Kryptolebias marmoratus 60S ribosomal protein L11 (XP_017291814.1)

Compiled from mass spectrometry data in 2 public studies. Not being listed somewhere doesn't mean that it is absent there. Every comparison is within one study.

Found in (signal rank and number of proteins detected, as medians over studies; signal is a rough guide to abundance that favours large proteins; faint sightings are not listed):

liver; no. 270 of 800 (1 study)
gonad; no. 200 of 370 (1 study)
forebrain; no. 720 of 1200 (1 study)